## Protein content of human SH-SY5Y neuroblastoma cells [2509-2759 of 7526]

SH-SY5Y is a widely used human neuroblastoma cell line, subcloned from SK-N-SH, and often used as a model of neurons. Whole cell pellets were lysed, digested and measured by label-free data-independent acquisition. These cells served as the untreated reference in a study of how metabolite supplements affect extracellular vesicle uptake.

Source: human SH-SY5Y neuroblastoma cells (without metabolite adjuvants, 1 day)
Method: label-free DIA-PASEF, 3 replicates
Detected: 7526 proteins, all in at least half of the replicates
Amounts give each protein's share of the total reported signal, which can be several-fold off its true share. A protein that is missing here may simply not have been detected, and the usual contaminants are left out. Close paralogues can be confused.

| gene | name | amount (ppm) |
| --- | --- | --- |
| UTP20 | Small subunit processome component 20 homolog | 53 |
| NELFB | Negative elongation factor B | 53 |
| CLTB | Clathrin light chain B | 53 |
| EPB41L5 | Band 4.1-like protein 5 | 53 |
| FDFT1 | Squalene synthase | 53 |
| LARP7 | La-related protein 7 | 53 |
| DDX31 | ATP-dependent DNA helicase DDX31 | 53 |
| TMED5 | Transmembrane emp24 domain-containing protein 5 | 53 |
| TBCE | Tubulin-specific chaperone E | 53 |
| SYPL1 | Synaptophysin-like protein 1 | 53 |
| IDH3G | Isocitrate dehydrogenase [NAD] subunit gamma, mitochondrial | 53 |
| PROX1 | Prospero homeobox protein 1 | 53 |
| SIPA1 | Signal-induced proliferation-associated protein 1 | 53 |
| EMC8 | ER membrane protein complex subunit 8 | 53 |
| NGDN | Neuroguidin | 53 |
| DCTN3 | Dynactin subunit 3 | 53 |
| NIP7 | 60S ribosome subunit biogenesis protein NIP7 homolog | 53 |
| LSM14A | Protein LSM14 homolog A | 53 |
| ALG2 | Alpha-1,3/1,6-mannosyltransferase ALG2 | 53 |
| EXOC2 | Exocyst complex component 2 | 53 |
| FUCA1 | Tissue alpha-L-fucosidase | 53 |
| YTHDF2 | YTH domain-containing family protein 2 | 53 |
| CDV3 | Protein CDV3 homolog | 53 |
| MRPL51 | Large ribosomal subunit protein mL51 | 53 |
| SENP3 | Sentrin-specific protease 3 | 53 |
| FTH1 | Ferritin heavy chain | 53 |
| LSM1 | U6 snRNA-associated Sm-like protein LSm1 | 53 |
| SEC23IP | SEC23-interacting protein | 52 |
| VPS33A | Vacuolar protein sorting-associated protein 33A | 52 |
| WTAP | Pre-mRNA-splicing regulator WTAP | 52 |
| TXNRD2 | Thioredoxin reductase 2, mitochondrial | 52 |
| PMM2 | Phosphomannomutase 2 | 52 |
| SMAD4 | Mothers against decapentaplegic homolog 4 | 52 |
| MRPL49 | Large ribosomal subunit protein mL49 | 52 |
| RMDN3 | Regulator of microtubule dynamics protein 3 | 52 |
| FLII | Protein flightless-1 homolog | 52 |
| MEAF6 | Chromatin modification-related protein MEAF6 | 52 |
| CYGB | Cytoglobin | 52 |
| HK2 | Hexokinase-2 | 52 |
| FAM120A | Constitutive coactivator of PPAR-gamma-like protein 1 | 52 |
| PDS5A | Sister chromatid cohesion protein PDS5 homolog A | 52 |
| NUP58 | Nucleoporin p58/p45 | 52 |
| GLA | Alpha-galactosidase A | 52 |
| ZNF22 | Zinc finger protein 22 | 52 |
| PYGM | Glycogen phosphorylase, muscle form | 52 |
| MT-ATP8 | ATP synthase F(0) complex subunit 8 | 52 |
| DNAJC3 | DnaJ homolog subfamily C member 3 | 52 |
| NFU1 | NFU1 iron-sulfur cluster scaffold homolog, mitochondrial | 52 |
| RBBP5 | Retinoblastoma-binding protein 5 | 52 |
| PTRHD1 | Putative peptidyl-tRNA hydrolase PTRHD1 | 52 |
| GCA | Grancalcin | 52 |
| APOE | Apolipoprotein E | 52 |
| YTHDF3 | YTH domain-containing family protein 3 | 52 |
| DCK | Deoxycytidine kinase | 52 |
| GPD2 | Glycerol-3-phosphate dehydrogenase, mitochondrial | 52 |
| CEP44 | Centrosomal protein of 44 kDa | 52 |
| CYB5A | Cytochrome b5 | 52 |
| CACNA2D2 | Voltage-dependent calcium channel subunit alpha-2/delta-2 | 52 |
| RSU1 | Ras suppressor protein 1 | 52 |
| ZNF91 | Zinc finger protein 91 | 52 |
| PCCA | Propionyl-CoA carboxylase alpha chain, mitochondrial | 52 |
| XXYLT1 | Xyloside xylosyltransferase 1 | 52 |
| ADK | Adenosine kinase | 51 |
| B2M | Beta-2-microglobulin | 51 |
| DIDO1 | Death-inducer obliterator 1 | 51 |
| DDX10 | Probable ATP-dependent RNA helicase DDX10 | 51 |
| SAP30BP | SAP30-binding protein | 51 |
| MAPK3 | Mitogen-activated protein kinase 3 | 51 |
| ILK | Scaffold protein ILK | 51 |
| SEC24B | Protein transport protein Sec24B | 51 |
| NELFA | Negative elongation factor A | 51 |
| ADPRS | ADP-ribosylhydrolase ARH3 | 51 |
| POLRMT | DNA-directed RNA polymerase, mitochondrial | 51 |
| FASTKD5 | FAST kinase domain-containing protein 5, mitochondrial | 51 |
| ADO | 2-aminoethanethiol dioxygenase | 51 |
| UBR4 | E3 ubiquitin-protein ligase UBR4 | 51 |
| SYNGR2 | Synaptogyrin-2 | 51 |
| CDK11A | Cyclin-dependent kinase 11A | 51 |
| PODXL | Podocalyxin | 51 |
| MCCC1 | Methylcrotonoyl-CoA carboxylase subunit alpha, mitochondrial | 51 |
| HS2ST1 | Heparan sulfate 2-O-sulfotransferase 1 | 51 |
| SMS | Spermine synthase | 51 |
| TRMT6 | tRNA (adenine(58)-N(1))-methyltransferase non-catalytic subunit TRM6 | 51 |
| AAMDC | Mth938 domain-containing protein | 51 |
| RFT1 | Man(5)GlcNAc(2)-PP-dolichol translocation protein RFT1 | 51 |
| SEL1L | Protein sel-1 homolog 1 | 51 |
| MT-ND4 | NADH-ubiquinone oxidoreductase chain 4 | 51 |
| PRKAR1B | cAMP-dependent protein kinase type I-beta regulatory subunit | 51 |
| CEND1 | Cell cycle exit and neuronal differentiation protein 1 | 51 |
| NOC3L | Nucleolar complex protein 3 homolog | 50 |
| MIA3 | Transport and Golgi organization protein 1 homolog | 50 |
| PRRC2C | Protein PRRC2C | 50 |
| GFPT1 | Glutamine--fructose-6-phosphate aminotransferase [isomerizing] 1 | 50 |
| TXLNA | Alpha-taxilin | 50 |
| ANO6 | Anoctamin-6 | 50 |
| MBNL1 | Muscleblind-like protein 1 | 50 |
| THUMPD1 | THUMP domain-containing protein 1 | 50 |
| NT5C2 | Cytosolic purine 5'-nucleotidase | 50 |
| AIDA | Axin interactor, dorsalization-associated protein | 50 |
| ABI1 | Abl interactor 1 | 50 |
| GTF2F1 | General transcription factor IIF subunit 1 | 50 |
| SEC63 | Translocation protein SEC63 homolog | 50 |
| RABGEF1 | Rab5 GDP/GTP exchange factor | 50 |
| MOV10 | Helicase MOV-10 | 50 |
| SUDS3 | Sin3 histone deacetylase corepressor complex component SDS3 | 50 |
| CNTNAP1 | Contactin-associated protein 1 | 50 |
| LAMB1 | Laminin subunit beta-1 | 50 |
| NUDT2 | Bis(5'-nucleosyl)-tetraphosphatase [asymmetrical] | 50 |
| MYO1A | Unconventional myosin-Ia | 50 |
| CUL2 | Cullin-2 | 50 |
| MPG | DNA-3-methyladenine glycosylase | 50 |
| STUB1 | E3 ubiquitin-protein ligase CHIP | 50 |
| ATP6V1D | V-type proton ATPase subunit D | 50 |
| UQCC1 | Ubiquinol-cytochrome c reductase complex assembly factor 1 | 50 |
| PDPR | Pyruvate dehydrogenase phosphatase regulatory subunit, mitochondrial | 50 |
| GIT2 | ARF GTPase-activating protein GIT2 | 50 |
| ROCK2 | Rho-associated protein kinase 2 | 50 |
| NKIRAS2 | NF-kappa-B inhibitor-interacting Ras-like protein 2 | 50 |
| SAP130 | Histone deacetylase complex subunit SAP130 | 50 |
| PPP1R9B | Neurabin-2 | 50 |
| ANKFY1 | Rabankyrin-5 | 50 |
| CTSC | Dipeptidyl peptidase 1 | 50 |
| PHF14 | PHD finger protein 14 | 50 |
| TBL1XR1 | F-box-like/WD repeat-containing protein TBL1XR1 | 50 |
| ZMYND8 | MYND-type zinc finger-containing chromatin reader ZMYND8 | 50 |
| NOL6 | Nucleolar protein 6 | 49 |
| RB1 | Retinoblastoma-associated protein | 49 |
| WIPI2 | WD repeat domain phosphoinositide-interacting protein 2 | 49 |
| ACOT8 | Acyl-coenzyme A thioesterase 8 | 49 |
| ARF6 | ADP-ribosylation factor 6 | 49 |
| TUBGCP3 | Gamma-tubulin complex component 3 | 49 |
| DCUN1D1 | DCN1-like protein 1 | 49 |
| POLR1B | DNA-directed RNA polymerase I subunit RPA2 | 49 |
| NHLRC2 | NHL repeat-containing protein 2 | 49 |
| MPRIP | Myosin phosphatase Rho-interacting protein | 49 |
| MAOB | Amine oxidase [flavin-containing] B | 49 |
| NELFE | Negative elongation factor E | 49 |
| PLIN2 | Perilipin-2 | 49 |
| ATP6AP1 | V-type proton ATPase subunit S1 | 49 |
| TCF4 | Transcription factor 4 | 49 |
| WNK1 | Serine/threonine-protein kinase WNK1 | 49 |
| EDC3 | Enhancer of mRNA-decapping protein 3 | 49 |
| CAST | Calpastatin | 49 |
| EXOC4 | Exocyst complex component 4 | 49 |
| GSTZ1 | Maleylacetoacetate isomerase | 49 |
| GMPR2 | GMP reductase 2 | 49 |
| STAMBP | STAM-binding protein | 49 |
| EXTL2 | Exostosin-like 2 | 49 |
| QTRT1 | Queuine tRNA-ribosyltransferase catalytic subunit 1 | 49 |
| NMT2 | Glycylpeptide N-tetradecanoyltransferase 2 | 49 |
| STRN | Striatin | 49 |
| INTS3 | Integrator complex subunit 3 | 49 |
| SNX9 | Sorting nexin-9 | 49 |
| STAG1 | Cohesin subunit SA-1 | 49 |
| DIMT1 | Dimethyladenosine transferase | 49 |
| UBXN7 | UBX domain-containing protein 7 | 49 |
| CDC40 | Pre-mRNA-processing factor 17 | 48 |
| AP3B1 | AP-3 complex subunit beta-1 | 48 |
| TRIP10 | Cdc42-interacting protein 4 | 48 |
| CBX2 | Chromobox protein homolog 2 | 48 |
| BCL2 | Apoptosis regulator Bcl-2 | 48 |
| TMEM30A | Cell cycle control protein 50A | 48 |
| THOC7 | THO complex subunit 7 | 48 |
| RABGGTB | Geranylgeranyl transferase type-2 subunit beta | 48 |
| JUP | Junction plakoglobin | 48 |
| ELP1 | Elongator complex protein 1 | 48 |
| MBOAT7 | Membrane-bound acylglycerophosphatidylinositol O-acyltransferase MBOAT7 | 48 |
| CYRIB | CYFIP-related Rac1 interactor B | 48 |
| ACTR10 | Actin-related protein 10 | 48 |
| ARHGEF1 | Rho guanine nucleotide exchange factor 1 | 48 |
| YIPF5 | Protein YIPF5 | 48 |
| ARHGEF7 | Rho guanine nucleotide exchange factor 7 | 48 |
| METTL13 | eEF1A lysine and N-terminal methyltransferase | 48 |
| DDX54 | ATP-dependent RNA helicase DDX54 | 48 |
| HTRA2 | Serine protease HTRA2, mitochondrial | 48 |
| TLE4 | Transducin-like enhancer protein 4 | 48 |
| GTPBP1 | GTP-binding protein 1 | 48 |
| ADAM22 | Disintegrin and metalloproteinase domain-containing protein 22 | 48 |
| ZC3H11A | Zinc finger CCCH domain-containing protein 11A | 48 |
| NDUFS4 | NADH dehydrogenase [ubiquinone] iron-sulfur protein 4, mitochondrial | 48 |
| ACY1 | Aminoacylase-1 | 48 |
| PTP4A1 | Protein tyrosine phosphatase type IVA 1 | 48 |
| NIBAN2 | Protein Niban 2 | 48 |
| GLCCI1 | Glucocorticoid-induced transcript 1 protein | 48 |
| FECH | Ferrochelatase, mitochondrial | 48 |
| GFM2 | Ribosome-releasing factor 2, mitochondrial | 47 |
| FAH | Fumarylacetoacetase | 47 |
| MTPN | Myotrophin | 47 |
| EPS15L1 | Epidermal growth factor receptor substrate 15-like 1 | 47 |
| KIF3A | Kinesin-like protein KIF3A | 47 |
| NADK2 | NAD kinase 2, mitochondrial | 47 |
| POGLUT2 | Protein O-glucosyltransferase 2 | 47 |
| ESF1 | ESF1 homolog | 47 |
| GNPAT | Dihydroxyacetone phosphate acyltransferase | 47 |
| DDA1 | DET1- and DDB1-associated protein 1 | 47 |
| URB1 | Nucleolar pre-ribosomal-associated protein 1 | 47 |
| MICAL1 | [F-actin]-monooxygenase MICAL1 | 47 |
| CISD1 | CDGSH iron-sulfur domain-containing protein 1 | 47 |
| DNASE2 | Deoxyribonuclease-2-alpha | 47 |
| PITHD1 | PITH domain-containing protein 1 | 47 |
| CLASP1 | CLIP-associating protein 1 | 47 |
| OCRL | Inositol polyphosphate 5-phosphatase OCRL | 47 |
| UTP25 | U3 small nucleolar RNA-associated protein 25 homolog | 47 |
| APPL2 | DCC-interacting protein 13-beta | 47 |
| BCKDHB | 2-oxoisovalerate dehydrogenase subunit beta, mitochondrial | 47 |
| ZKSCAN1 | Zinc finger protein with KRAB and SCAN domains 1 | 47 |
| PAAF1 | Proteasomal ATPase-associated factor 1 | 47 |
| CYC1 | Cytochrome c1, heme protein, mitochondrial | 47 |
| TIMMDC1 | Complex I assembly factor TIMMDC1, mitochondrial | 47 |
| GAPVD1 | GTPase-activating protein and VPS9 domain-containing protein 1 | 47 |
| EFHD2 | EF-hand domain-containing protein D2 | 47 |
| ABHD11 | sn-1-specific diacylglycerol lipase ABHD11 | 47 |
| GTSE1 | G2 and S phase-expressed protein 1 | 47 |
| NUDT1 | Oxidized purine nucleoside triphosphate hydrolase | 47 |
| CASC3 | Protein CASC3 | 47 |
| AUP1 | Lipid droplet-regulating VLDL assembly factor AUP1 | 47 |
| PLEKHA6 | Pleckstrin homology domain-containing family A member 6 | 47 |
| CCDC12 | Coiled-coil domain-containing protein 12 | 47 |
| PDHX | Pyruvate dehydrogenase protein X component, mitochondrial | 46 |
| ELP3 | Elongator complex protein 3 | 46 |
| IQGAP3 | Ras GTPase-activating-like protein IQGAP3 | 46 |
| CADM1 | Cell adhesion molecule 1 | 46 |
| ACSL4 | Long-chain-fatty-acid--CoA ligase 4 | 46 |
| RTCA | RNA 3'-terminal phosphate cyclase | 46 |
| CDS2 | Phosphatidate cytidylyltransferase 2 | 46 |
| DNAJC14 | DnaJ homolog subfamily C member 14 | 46 |
| MED8 | Mediator of RNA polymerase II transcription subunit 8 | 46 |
| ADGRL2 | Adhesion G protein-coupled receptor L2 | 46 |
| KIAA1143 | Uncharacterized protein KIAA1143 | 46 |
| SEPTIN5 | Septin-5 | 46 |
| CMTR1 | Cap-specific mRNA (nucleoside-2'-O-)-methyltransferase 1 | 46 |
| MRPL14 | Large ribosomal subunit protein uL14m | 46 |
| RAB3A | Ras-related protein Rab-3A | 46 |
| COPZ1 | Coatomer subunit zeta-1 | 46 |
| ME1 | NADP-dependent malic enzyme | 46 |
| FOXRED1 | FAD-dependent oxidoreductase domain-containing protein 1 | 46 |
| VPS53 | Vacuolar protein sorting-associated protein 53 homolog | 46 |
| WDR33 | pre-mRNA 3' end processing protein WDR33 | 46 |
| MMGT1 | ER membrane protein complex subunit 5 | 46 |
| SKIC3 | Superkiller complex protein 3 | 46 |
| GABARAPL2 | Gamma-aminobutyric acid receptor-associated protein-like 2 | 46 |
| RFC3 | Replication factor C subunit 3 | 46 |
| VPS36 | Vacuolar protein-sorting-associated protein 36 | 46 |
| TMEM106B | Transmembrane protein 106B | 46 |
| GOLT1B | Vesicle transport protein GOT1B | 46 |
| PFDN6 | Prefoldin subunit 6 | 46 |
| ELOA | Elongin-A | 46 |
| RBM26 | RNA-binding protein 26 | 46 |
| TRIM24 | Transcription intermediary factor 1-alpha | 46 |
| STX12 | Syntaxin-12 | 46 |
| EIF4G3 | Eukaryotic translation initiation factor 4 gamma 3 | 46 |